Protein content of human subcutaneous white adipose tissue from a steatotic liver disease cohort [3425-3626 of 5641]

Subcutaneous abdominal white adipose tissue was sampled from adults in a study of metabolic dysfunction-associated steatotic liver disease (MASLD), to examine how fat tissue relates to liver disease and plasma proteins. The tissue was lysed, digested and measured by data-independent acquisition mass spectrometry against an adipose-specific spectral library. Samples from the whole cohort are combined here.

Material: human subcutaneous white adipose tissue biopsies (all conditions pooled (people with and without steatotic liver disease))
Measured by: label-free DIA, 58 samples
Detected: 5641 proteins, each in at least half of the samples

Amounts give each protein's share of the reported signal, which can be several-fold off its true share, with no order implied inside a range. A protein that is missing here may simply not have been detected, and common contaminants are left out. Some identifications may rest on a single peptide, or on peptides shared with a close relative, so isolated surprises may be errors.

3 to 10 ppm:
Gene	Accession	Protein
ABCC1	P33527	Multidrug resistance-associated protein 1
ACOT7	O00154	Cytosolic acyl coenzyme A thioester hydrolase
ACOX2	Q99424	Peroxisomal acyl-coenzyme A oxidase 2
AGO1	Q9UL18	Protein argonaute-1
ALDH18A1	P54886	Delta-1-pyrroline-5-carboxylate synthase
ALDH1A3	P47895	Retinaldehyde dehydrogenase 3
ALG13	Q9NP73	UDP-N-acetylglucosamine transferase subunit ALG13
ANG	P03950	Angiogenin
ARHGEF2	Q92974	Rho guanine nucleotide exchange factor 2
ATP2B1	P20020	Plasma membrane calcium-transporting ATPase 1
ATP9A	O75110	Probable phospholipid-transporting ATPase IIA
ATPAF1	Q5TC12	ATP synthase mitochondrial F1 complex assembly factor 1
AUP1	Q9Y679	Lipid droplet-regulating VLDL assembly factor AUP1
BAG5	Q9UL15	BAG family molecular chaperone regulator 5
BCAT1	P54687	Branched-chain-amino-acid aminotransferase, cytosolic
BICD2	Q8TD16	Protein bicaudal D homolog 2
BLOC1S4	Q9NUP1	Biogenesis of lysosome-related organelles complex 1 subunit 4
BLOC1S5	Q8TDH9	Biogenesis of lysosome-related organelles complex 1 subunit 5
BNIP1	Q12981	Vesicle transport protein SEC20
BORCS6	Q96GS4	BLOC-1-related complex subunit 6
BRD4	O60885	Bromodomain-containing protein 4
BZW2	Q9Y6E2	eIF5-mimic protein 1
C6orf47	O95873	Uncharacterized protein C6orf47
CALCOCO1	Q9P1Z2	Calcium-binding and coiled-coil domain-containing protein 1
CC2D1B	Q5T0F9	Coiled-coil and C2 domain-containing protein 1B
CDK11B/CDK11A	P21127	Cyclin-dependent kinase 11B
CHL1	O00533	Neural cell adhesion molecule L1-like protein
CHMP7	Q8WUX9	Charged multivesicular body protein 7
CLEC14A	Q86T13	C-type lectin domain family 14 member A
COMMD5	Q9GZQ3	COMM domain-containing protein 5
COQ3	Q9NZJ6	Ubiquinone biosynthesis O-methyltransferase, mitochondrial
COX6A1	P12074	Cytochrome c oxidase subunit 6A1, mitochondrial
CRYM	Q14894	Ketimine reductase mu-crystallin
CSF1R	P07333	Macrophage colony-stimulating factor 1 receptor
CSNK2A2	P19784	Casein kinase II subunit alpha'
CTBS	Q01459	Di-N-acetylchitobiase
DCAF8	Q5TAQ9	DDB1- and CUL4-associated factor 8
DCPS	Q96C86	m7GpppX diphosphatase
DCUN1D3	Q8IWE4	DCN1-like protein 3
DNAJC11	Q9NVH1	DnaJ homolog subfamily C member 11
DNAJC7	Q99615	DnaJ homolog subfamily C member 7
DPP9	Q86TI2	Dipeptidyl peptidase 9
DSCAM	O60469	Cell adhesion molecule DSCAM
DTD2	Q96FN9	D-aminoacyl-tRNA deacylase 2
DYSF	O75923	Dysferlin
EBP	Q15125	3-beta-hydroxysteroid-Delta(8),Delta(7)-isomerase
EGFL7	Q9UHF1	Epidermal growth factor-like protein 7
EIF2B3	Q9NR50	Translation initiation factor eIF2B subunit gamma
ENPEP	Q07075	Glutamyl aminopeptidase
ENPP4	Q9Y6X5	Bis(5'-adenosyl)-triphosphatase ENPP4
EPN2	O95208	Epsin-2
ERC2	O15083	ERC protein 2
EXOC5	O00471	Exocyst complex component 5
F13B	P05160	Coagulation factor XIII B chain
FAM50A	Q14320	Protein FAM50A
FAM98A	Q8NCA5	Protein FAM98A
FCER1G	P30273	High affinity immunoglobulin epsilon receptor subunit gamma
FCGBP	Q9Y6R7	IgGFc-binding protein
FCHO2	Q0JRZ9	F-BAR domain only protein 2
FDX1	P10109	Adrenodoxin, mitochondrial
FNTB	P49356	Protein farnesyltransferase subunit beta
FRG1	Q14331	Protein FRG1
GABARAPL2	P60520	Gamma-aminobutyric acid receptor-associated protein-like 2
GALNS	P34059	N-acetylgalactosamine-6-sulfatase
GALT	P07902	Galactose-1-phosphate uridylyltransferase
GATM	P50440	Glycine amidinotransferase, mitochondrial
GGPS1	O95749	Geranylgeranyl pyrophosphate synthase
GIMAP8	Q8ND71	GTPase IMAP family member 8
GPLD1	P80108	Phosphatidylinositol-glycan-specific phospholipase D
GPX7	Q96SL4	Glutathione peroxidase 7
GTPBP1	O00178	GTP-binding protein 1
HMGB3	O15347	High mobility group protein B3
HOOK2	Q96ED9	Protein Hook homolog 2
HPD	P32754	4-hydroxyphenylpyruvate dioxygenase
HSPA14	Q0VDF9	Heat shock 70 kDa protein 14
HTATSF1	O43719	17S U2 SnRNP complex component HTATSF1
IFI35	P80217	Interferon-induced 35 kDa protein
IKBKB	O14920	Inhibitor of nuclear factor kappa-B kinase subunit beta
IL18	Q14116	Interleukin-18
JAM2	P57087	Junctional adhesion molecule B
KPNA1	P52294	Importin subunit alpha-5
LDB3	O75112	LIM domain-binding protein 3
LMAN2L	Q9H0V9	VIP36-like protein
LPCAT3	Q6P1A2	Lysophospholipid acyltransferase 5
LUC7L3	O95232	Luc7-like protein 3
LYRM1	O43325	LYR motif-containing protein 1
MAD1L1	Q9Y6D9	Mitotic spindle assembly checkpoint protein MAD1
MAP2	P11137	Microtubule-associated protein 2
MAPK14	Q16539	Mitogen-activated protein kinase 14
MCU	Q8NE86	Calcium uniporter protein, mitochondrial
MIA3	Q5JRA6	Transport and Golgi organization protein 1 homolog
MMP14	P50281	Matrix metalloproteinase-14
MRPL11	Q9Y3B7	Large ribosomal subunit protein uL11m
MRPL3	P09001	Large ribosomal subunit protein uL3m
MRPL43	Q8N983	Large ribosomal subunit protein mL43
MRPL49	Q13405	Large ribosomal subunit protein mL49
MRPL50	Q8N5N7	Large ribosomal subunit protein mL50
MRPS33	Q9Y291	Small ribosomal subunit protein mS33
MTA2	O94776	Metastasis-associated protein MTA2
MTFR1L	Q9H019	Mitochondrial fission regulator 1-like
MTX2	O75431	Metaxin-2
MVD	P53602	Diphosphomevalonate decarboxylase
NAA15	Q9BXJ9	N-alpha-acetyltransferase 15, NatA auxiliary subunit
NAP1L5	Q96NT1	Nucleosome assembly protein 1-like 5
NCF2	P19878	Neutrophil cytosol factor 2
NCK2	O43639	Cytoplasmic protein NCK2
NDUFA11	Q86Y39	NADH dehydrogenase [ubiquinone] 1 alpha subcomplex subunit 11
NFIC	P08651	Nuclear factor 1 C-type
NLRX1	Q86UT6	NLR family member X1
NRF1	Q16656	Nuclear respiratory factor 1
NTN4	Q9HB63	Netrin-4
NUP43	Q8NFH3	Nucleoporin Nup43
NUP62	P37198	Nuclear pore glycoprotein p62
OARD1	Q9Y530	ADP-ribose glycohydrolase OARD1
OSBPL10	Q9BXB5	Oxysterol-binding protein-related protein 10
OSBPL9	Q96SU4	Oxysterol-binding protein-related protein 9
OSTM1	Q86WC4	Osteopetrosis-associated transmembrane protein 1
PAPSS2	O95340	Bifunctional 3'-phosphoadenosine 5'-phosphosulfate synthase 2
PCMTD1	Q96MG8	Protein-L-isoaspartate O-methyltransferase domain-containing protein 1
PDE2A	O00408	cGMP-dependent 3',5'-cyclic phosphodiesterase
PDK2	Q15119	[Pyruvate dehydrogenase (acetyl-transferring)] kinase isozyme 2, mitochondrial
PDK4	Q16654	[Pyruvate dehydrogenase (acetyl-transferring)] kinase isozyme 4, mitochondrial
PDXDC1	Q6P996	Pyridoxal-dependent decarboxylase domain-containing protein 1
PI4K2A	Q9BTU6	Phosphatidylinositol 4-kinase type 2-alpha
PLAT	P00750	Tissue-type plasminogen activator
PLCB3	Q01970	1-phosphatidylinositol 4,5-bisphosphate phosphodiesterase beta-3
POLDIP3	Q9BY77	Polymerase delta-interacting protein 3
POLR2B	P30876	DNA-directed RNA polymerase II subunit RPB2
PPFIBP2	Q8ND30	Liprin-beta-2
PPP2R1B	P30154	Serine/threonine-protein phosphatase 2A 65 kDa regulatory subunit A beta isoform
PPP6R1	Q9UPN7	Serine/threonine-protein phosphatase 6 regulatory subunit 1
PRKAB1	Q9Y478	5'-AMP-activated protein kinase subunit beta-1
PRKAB2	O43741	5'-AMP-activated protein kinase subunit beta-2
PROCR	Q9UNN8	Endothelial protein C receptor
PRPF3	O43395	U4/U6 small nuclear ribonucleoprotein Prp3
PRPF4	O43172	U4/U6 small nuclear ribonucleoprotein Prp4
PRPF8	Q6P2Q9	Pre-mRNA-processing-splicing factor 8
PSPH	P78330	Phosphoserine phosphatase
PTDSS1	P48651	Phosphatidylserine synthase 1
PTPN1	P18031	Tyrosine-protein phosphatase non-receptor type 1
PTPN12	Q05209	Tyrosine-protein phosphatase non-receptor type 12
PZP	P20742	Pregnancy zone protein
RAB4A	P20338	Ras-related protein Rab-4A
RAB4B	P61018	Ras-related protein Rab-4B
RBM10	P98175	RNA-binding protein 10
RBM12	Q9NTZ6	RNA-binding protein 12
RBM17	Q96I25	Splicing factor 45
RBM25	P49756	RNA-binding protein 25
RGS10	O43665	Regulator of G-protein signaling 10
RILPL2	Q969X0	RILP-like protein 2
RIPK1	Q13546	Receptor-interacting serine/threonine-protein kinase 1
RNF114	Q9Y508	E3 ubiquitin-protein ligase RNF114
RNF123	Q5XPI4	E3 ubiquitin-protein ligase RNF123
SAFB2	Q14151	Scaffold attachment factor B2
SART1	O43290	U4/U6.U5 tri-snRNP-associated protein 1
SDHAF4	Q5VUM1	Succinate dehydrogenase assembly factor 4, mitochondrial
SEC16A	O15027	Protein transport protein Sec16A
SEC61G	P60059	Protein transport protein Sec61 subunit gamma
SEPHS1	P49903	Selenide, water dikinase 1
SESTD1	Q86VW0	SEC14 domain and spectrin repeat-containing protein 1
SHOC2	Q9UQ13	Leucine-rich repeat protein SHOC-2
SKIC2	Q15477	Superkiller complex protein 2
SLC1A3	P43003	Excitatory amino acid transporter 1
SLC2A4	P14672	Solute carrier family 2, facilitated glucose transporter member 4
SLC30A1	Q9Y6M5	Proton-coupled zinc antiporter SLC30A1
SMTN	P53814	Smoothelin
SNRNP200	O75643	U5 small nuclear ribonucleoprotein 200 kDa helicase
SNW1	Q13573	SNW domain-containing protein 1
SNX29	Q8TEQ0	Sorting nexin-29
SNX4	O95219	Sorting nexin-4
SPATS2L	Q9NUQ6	SPATS2-like protein
SRR	Q9GZT4	Serine racemase
SRRM1	Q8IYB3	Serine/arginine repetitive matrix protein 1
SRSF4	Q08170	Serine/arginine-rich splicing factor 4
STK39	Q9UEW8	STE20/SPS1-related proline-alanine-rich protein kinase
STX16	O14662	Syntaxin-16
STX5	Q13190	Syntaxin-5
SUPT16H	Q9Y5B9	FACT complex subunit SPT16
SZRD1	Q7Z422	SUZ RNA-binding domain-containing
TACO1	Q9BSH4	Translational activator of cytochrome c oxidase 1
TATDN1	Q6P1N9	Deoxyribonuclease TATDN1
TBC1D24	Q9ULP9	TBC1 domain family member 24
TIMP2	P16035	Metalloproteinase inhibitor 2
TNFAIP8	O95379	Tumor necrosis factor alpha-induced protein 8
TP53BP1	Q12888	TP53-binding protein 1
TP53RK	Q96S44	EKC/KEOPS complex subunit TP53RK
TRAPPC1	Q9Y5R8	Trafficking protein particle complex subunit 1
TSC22D2	O75157	TSC22 domain family protein 2
UBE3A	Q05086	Ubiquitin-protein ligase E3A
UBR4	Q5T4S7	E3 ubiquitin-protein ligase UBR4
UBR5	O95071	E3 ubiquitin-protein ligase UBR5
URI1	O94763	Unconventional prefoldin RPB5 interactor 1
USP39	Q53GS9	Ubiquitin carboxyl-terminal hydrolase 39
USP8	P40818	Ubiquitin carboxyl-terminal hydrolase 8
VMA22	Q96NT0	Vacuolar ATPase assembly protein VMA22
VPS18	Q9P253	Vacuolar protein sorting-associated protein 18 homolog
VPS37B	Q9H9H4	Vacuolar protein sorting-associated protein 37B
VSIR	Q9H7M9	V-type immunoglobulin domain-containing suppressor of T-cell activation
WDR37	Q9Y2I8	WD repeat-containing protein 37
XRN2	Q9H0D6	5'-3' exoribonuclease 2
YIPF6	Q96EC8	Protein YIPF6
YY1	P25490	Transcriptional repressor protein YY1